## LRCH1 – Leucine-rich repeat and calponin homology domain-containing protein 1, Homo sapiens [Q9Y2L9] (entries 1 to 158 of 316)

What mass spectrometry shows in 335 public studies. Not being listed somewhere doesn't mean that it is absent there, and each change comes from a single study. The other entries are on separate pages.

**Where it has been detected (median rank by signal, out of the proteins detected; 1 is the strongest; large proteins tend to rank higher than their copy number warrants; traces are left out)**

lymphoma cell lines | #840 of 9100 (1 study)
melanoma cells | #1500 of 7400 (1 study)
SW1463 cells | #1900 of 8600 (1 study)
patient-derived tumoroids | #1800 of 6600 (1 study)
HPB-ALL cells | #1300 of 3200 (1 study)
KM12 cells | #2000 of 6700 (1 study)
SEM cells | #2200 of 8100 (1 study)
HFFF-TERT fibroblasts (Homo sapiens with human cytomegalovirus) | #2000 of 5800 (1 study)
cholangiocytes | #2300 of 7500 (1 study)
LM2 cells | #2300 of 7400 (1 study)
VCaP cells | #2400 of 7100 (1 study)
trophoblast stem cells | #2000 of 4400 (1 study)
VL-17A cells | #2300 of 6100 (1 study)
KBM-7 cells | #2600 of 7500 (1 study)
iPSC-derived microglia | #2500 of 6700 (2 studies, 2000 to 3000)
Burkitt lymphoma tumor | #2100 of 4900 (1 study)
HD-MB03 cells | #2000 of 4300 (2 studies, 1700 to 2300)
cerebellum | #1900 of 3900 (1 study)
colorectal tumor | #2800 of 8000 (2 studies, 1800 to 3700)
blood outgrowth endothelial cells | #2800 of 8300 (1 study)
induced neurons | #2700 of 7600 (3 studies, 2600 to 6600)
LS1034 cells | #2800 of 7900 (1 study)
cardiac endothelial cells | #2900 of 8400 (1 study)
HT-1080 cells | #2800 of 8200 (3 studies, 2600 to 3600)
cultured breast cell line | #2600 of 6900 (1 study)
fibroblasts (Homo sapiens with Murine respirovirus) | #2700 of 7300 (1 study)
umbilical vein endothelial cells | #2600 of 6500 (1 study)
iPSC-derived midbrain progenitor cells | #2600 of 6700 (1 study)
SW480 cells | #2800 of 7400 (6 studies, 1000 to 4400)
monocyte-derived macrophages | #2500 of 5700 (6 studies, 1500 to 2600)
D283 Med cells | #3200 of 9600 (1 study)
NCI-H660 cells | #3200 of 9500 (1 study)
HMy2.C1R cells | #2900 of 7700 (1 study)
HFFF2 cells (Homo sapiens with Human betaherpesvirus 5) | #2800 of 6800 (1 study)
circulating osteoprogenitor cells | #1800 of 2900 (1 study)
microglia | #2900 of 7200 (1 study)
LS180 cells | #3500 of 11000 (1 study)
lung endothelial cells | #3200 of 8500 (1 study)
lung tumor | #2800 of 6800 (2 studies, 2400 to 3300)
colon cancer cells | #2700 of 6100 (1 study)
platelets | #2100 of 3600 (2 studies, 2000 to 2200)
enteroids | #2800 of 6300 (1 study)
AGS cells | #2600 of 5300 (3 studies, 1300 to 2800)
tonsil | #2500 of 5000 (1 study)
JJN-3 cells | #3300 of 8400 (1 study)
endothelial colony forming cells | #3300 of 8300 (1 study)
kidney tubular epithelial cells | #3500 of 9200 (1 study)
intestinal organoid monolayers (Homo sapiens with microbial community) | #2900 of 6300 (1 study)
kidney endothelial cells | #3400 of 8500 (1 study)
brain endothelial cells | #3500 of 8500 (1 study)
A549 cells (Homo sapiens with Influenza A virus) | #3500 of 8800 (2 studies, 3100 to 4000)
HL-60 cells | #2600 of 4600 (2 studies, 2500 to 2600)
renal proximal tubular epithelial cells | #3300 of 7500 (1 study)
A375 cells | #3400 of 8000 (4 studies, 3100 to 4700)
liver endothelial cells | #3500 of 8400 (1 study)
THP-1 cells | #3000 of 6100 (4 studies, 1200 to 4200)
renal proximal tubular epithelial cells (Homo sapiens with BK polyomavirus) | #3300 of 7500 (1 study)
HT-29 cells | #3700 of 9100 (3 studies, 2400 to 5200)
MEL202 R625G-DEG cells | #3500 of 7900 (1 study)
skin | #2800 of 5200 (3 studies, 2000 to 3100)
LP-1 cells | #3500 of 8100 (1 study)
colorectal cancer organoids | #3100 of 6300 (2 studies, 2800 to 3400)
dermal fibroblasts | #3200 of 6400 (3 studies, 3000 to 3800)
AsPC-1 cells | #3200 of 6700 (1 study)
cancer-associated fibroblasts | #3200 of 6400 (1 study)
MEG-01 cells | #3400 of 7300 (2 studies, 3000 to 3800)
medulloblastoma | #3500 of 7700 (2 studies, 3300 to 3700)
MelJuSo cells | #3300 of 6700 (1 study)
fibroblasts | #3500 of 7500 (2 studies, 2600 to 4300)
skin fibroblasts | #3400 of 7300 (2 studies, 2600 to 4300)
THP-1 macrophages (Homo sapiens with Vaccinia virus) | #3400 of 7200 (1 study)
hTERT RPE-1 cells | #3600 of 7800 (2 studies)
SW480 and SW620 cells | #2400 of 3700 (1 study)
iPSC-derived neurons | #3600 of 8100 (3 studies, 1800 to 4100)
iPSC-derived endothelial cells | #3300 of 6700 (1 study)
intestinal epithelial cell monolayers | #3000 of 5500 (1 study)
mesangial cells | #3400 of 6800 (1 study)
SK-MEL-147 cells | #3600 of 8000 (1 study)
2-cell embryo | #3200 of 6100 (1 study)
medulloblastoma tumor | #3700 of 8300 (1 study)
aortic endothelial cells | #3800 of 8600 (1 study)
HUVEC | #3800 of 8500 (3 studies, 3300 to 5600)
SW620 cells | #3400 of 6800 (3 studies, 3300 to 3600)
Ramos cells | #2800 of 4500 (3 studies, 1900 to 3100)
iPSC-derived dopaminergic neurons | #3900 of 8800 (1 study)
SK-N-BE(2) cells | #3500 of 6800 (2 studies, 3300 to 3600)
liver metastasis | #3500 of 7000 (1 study)
HLE-B3 cells | #2900 of 4600 (1 study)
SUM159PT cells | #3400 of 6400 (3 studies, 2500 to 4800)
SaOS-2 cells | #3100 of 5400 (2 studies, 2200 to 4000)
NB1 cells | #3900 of 8300 (2 studies, 2500 to 5300)
placenta barrier model | #3600 of 7000 (1 study)
PEO1 cells | #3400 of 6300 (1 study)
breast tumor | #3000 of 4900 (1 study)
glioma stem cells | #4000 of 8500 (2 studies, 3200 to 4800)
NALM-6 cells | #3900 of 8100 (1 study)
jejunal enteroids | #3500 of 6700 (1 study)
nasal mucosa | #2700 of 4000 (1 study)
BLM cells | #3800 of 7700 (1 study)
OPM-2 cells | #4000 of 8100 (1 study)
CD4+ CAR-T cells | #3100 of 5100 (1 study)
mesenchymal stem cells | #3700 of 6900 (2 studies, 3300 to 4000)
head and neck squamous cell carcinoma tumor | #4200 of 9200 (1 study)
CD4+ T cells | #3900 of 7700 (2 studies, 3700 to 4100)
cancer cell lines | #3700 of 6900 (2 studies, 2400 to 5000)
SK-MEL-28 cells | #4600 of 11000 (1 study)
SH-SY5Y cells | #4000 of 8000 (8 studies, middle half 3800 to 4900)
A431 cells | #4000 of 8000 (2 studies, 2900 to 5000)
Flp-In T-REx 293 cells | #4100 of 8300 (1 study)
left ventricle | #3600 of 6700 (2 studies, 3600 to 3700)
PSN1 cells | #4200 of 8900 (1 study)
kidney cortex | #3500 of 6200 (1 study)
WM239A cells | #3800 of 7200 (1 study)
germinal vesicle oocytes | #3500 of 6000 (1 study)
MDA-MB-231 cells | #3700 of 6600 (9 studies, middle half 3600 to 4800)
THP-1 macrophages | #3300 of 5500 (6 studies, 1500 to 3500)
A673 cells | #3600 of 6300 (1 study)
MCF10A cells | #3800 of 7200 (5 studies, 3100 to 6300)
lentoid bodies | #4200 of 8700 (1 study)
ARPE-19 cells | #4200 of 8300 (1 study)
U-87 MG cells | #4100 of 7900 (2 studies, 3800 to 4400)
Hs 578T cells | #3400 of 5500 (1 study)
CD34+ hematopoietic stem/progenitor cells | #3900 of 7000 (1 study)
iPSC-derived macrophages | #3400 of 5300 (3 studies, 1700 to 4600)
KM12C cells | #3800 of 6800 (1 study)
kidney tubulointerstitium | #3800 of 6800 (1 study)
MCF-7 cells | #4000 of 7300 (12 studies, middle half 3200 to 4300)
NCI-H929 cells | #4300 of 8500 (1 study)
KM12SM cells | #3800 of 6700 (1 study)
HCT-15 cells | #3600 of 5900 (2 studies, 2800 to 4400)
U1 cells (Homo sapiens with Human immunodeficiency virus 1) | #3800 of 6400 (1 study)
KM12L4a cells | #3500 of 5600 (1 study)
Huh7 cells | #4700 of 9800 (3 studies, 4100 to 4900)
ES-2 cells | #3300 of 4800 (1 study)
SNU-C5 cells (Homo sapiens with Escherichia coli) | #4600 of 9100 (1 study)
peripheral blood mononuclear cells | #3800 of 6300 (3 studies, 3700 to 4300)
HEK293 cells | #4200 of 7700 (11 studies, middle half 3800 to 5100)
naive T cells | #3500 of 5400 (1 study)
TT cells | #4300 of 8100 (1 study)
dermal microvascular endothelial cells | #3900 of 6700 (2 studies, 3500 to 4400)
U937 cells | #3900 of 6400 (3 studies, 2800 to 5000)
memory T cells | #3600 of 5500 (1 study)
T cells | #3600 of 5400 (1 study)
BJ-5ta cells | #3900 of 6400 (1 study)
MV4-11 cells | #4200 of 7400 (3 studies, 4000 to 4900)
K029A cells | #3900 of 6300 (1 study)
transplanted colon organoids | #4000 of 6700 (1 study)
colon organoids | #4300 of 7500 (1 study)
KYSE-270 cells | #4500 of 8300 (1 study)
SNU-C5 cells | #4400 of 8000 (1 study)
prostate cancer organoids | #4200 of 7100 (1 study)
MCF7 and T47D cells | #4300 of 7400 (1 study)
GP2d cells | #4100 of 6700 (1 study)
HEK293T cells | #4500 of 8100 (9 studies, middle half 3400 to 5000)
aortic smooth muscle cells | #3600 of 5300 (1 study)
CD8+ CAR-T cells | #4000 of 6400 (1 study)
pancreatic tumor | #4600 of 8200 (2 studies, 4200 to 4900)
HFFF2 cells | #4100 of 6700 (1 study)